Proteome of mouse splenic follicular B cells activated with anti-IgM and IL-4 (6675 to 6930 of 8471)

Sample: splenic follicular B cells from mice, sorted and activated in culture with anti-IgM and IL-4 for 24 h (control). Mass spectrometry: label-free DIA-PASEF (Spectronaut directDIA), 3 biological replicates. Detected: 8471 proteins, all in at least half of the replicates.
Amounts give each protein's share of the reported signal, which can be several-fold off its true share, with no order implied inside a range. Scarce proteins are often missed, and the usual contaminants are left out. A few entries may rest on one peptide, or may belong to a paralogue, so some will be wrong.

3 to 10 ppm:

• Acp5
• Adam9
• Adck5
• Alg3
• Alms1
• Anapc11
• Ankrd12
• Apc
• Arhgap6
• Arid5a
• Arl6ip4
• Arsa
• Atad5
• Atf1
• Atg101
• Atn1
• Axin1
• Bcl2a1
• Bcl7a
• Bloc1s6
• Bltp3a
• Brsk2
• C9orf72
• Camlg
• Caskin2
• Ccnd2
• Ccnd3
• Ccnq
• Ccp110
• Ccr7
• Cd3g
• Cdadc1
• Cdin1
• Cdk5rap1
• Ceacam1
• Cenpl
• Cep76
• Cfap97
• Chchd10
• Chchd6
• Cinp
• Cish
• Ckap2
• Cln3
• Cmc2
• Cnnm4
• Cop1
• Cul7
• Cyb561a3
• Cyp39a1
• D2hgdh
• Dag1
• Dazap2
• Ddx11
• Derl2
• Dgcr2
• Dip2a
• Dnaaf2
• Dock6
• Dpcd
• Dpm3
• Dus4l
• Dvl3
• Dzip3
• Emc6
• Eno2
• Entpd7
• Eps8
• Erf
• Fam117b
• Fam168a
• Fam177a1
• Fam53b
• Fam76a
• Fbxl19
• Fbxl3
• Fbxo21
• Fbxw5
• Fxyd5
• Fzr1
• Galnt11
• Gbp4
• Gemin8
• Gimap6
• Gins4
• Gnaz
• Gngt2
• Gpank1
• Gps2
• Gpx7
• Gstm4
• Gtf2a2
• Gtf2h3
• Gtf2h5
• Hemk1
• Herc3
• Hook2
• Ids
• Ifit1
• Ift20
• Impa2
• Impact
• Ing1
• Ing4
• Ipcef1
• Itsn1
• Kdm4c
• Kdm7a
• Kdm8
• Kiaa1328
• Kif15
• Klf16
• Laptm5
• Lats1
• Lilrb4a
• Mblac2
• Mcph1
• Med10
• Mettl6
• Mettl9
• Mfsd1
• Mgmt
• Mgrn1
• Mmgt1
• Mmp23
• Mpv17
• Mrps12
• Mrps33
• Msrb2
• Mthfsd
• Mtmr10
• Mttp
• Mug1
• Mutyh
• Myo19
• N4bp2l2
• Naa11
• Napepld
• Nbr1
• Ncoa1
• Nek1
• Nemp2
• Neurl2
• Nf2
• Nfat5
• Nkapd1
• Nrros
• Nthl1
• Nudt13
• Nudt6
• Ostm1
• Ig kappa chain V-III region PC 2880/PC 1229 (P01654)
• Ig kappa chain V-III region PC 3741/TEPC 111 (P01660)
• Ig heavy chain V region 93G7 (P01746)
• Pign
• Pik3r2
• Pla2g12a
• Pls1
• Pnkd
• Poglut2
• Pole4
• Prkcq
• Ptrh1
• Pyurf
• Uncharacterized protein KIAA1143 homolog (Q8K039)
• Uncharacterized protein C2orf42 homolog (Q8R3C1)
• Glutaredoxin-like protein C5orf63 homolog (Q9CWB7)
• Rab23
• Rab6b
• Rara
• Rasgrp1
• Rccd1
• Rest
• Rftn2
• Rhbdd1
• Rnf138
• Rnf41
• rp9
• Rps6kc1
• Rtl8b
• S100a10
• Scml4
• Scoc
• Selenok
• Sema4a
• Senp8
• Serac1
• Serinc1
• Sh2b2
• Shfl
• Sipa1l2
• Slc10a7
• Slc11a2
• Slc20a2
• Slc25a28
• Slc25a40
• Slc26a2
• Slc7a5
• Slfn9
• Smn1
• Snrk
• Snupn
• Sorbs1
• Sp4
• Spindoc
• Ss18l2
• Ssbp3
• Suv39h2
• Tasp1
• Tbc1d12
• Tfpt
• Tgfbi
• Thap4
• Tm7sf3
• Tmem129
• Tmem134
• Tmem143
• Tmem161a
• Tmem161b
• Tmem167b
• Tmem245
• Tmem39b
• Tmlhe
• Tnfrsf13b
• Tob2
• Trdmt1
• Trim3
• Tsc22d2
• Tspan31
• Ttc17
• Txndc11
• Txndc9
• Txnl4b
• Ube2s
• Ubxn8
• Ufsp1
• Vamp4
• Vmac
• Wdcp
• Wdsub1
• Ydjc
• Yipf6
• Zbtb22
• Zbtb9
• Zeb1
• Zfhx3/Zfhx4
• Zfp60
• Zhx1
• Zmat5
• Znf260
• Znf445
• Znf524
• Znf653
• Znf746
• Znhit3
• Zswim1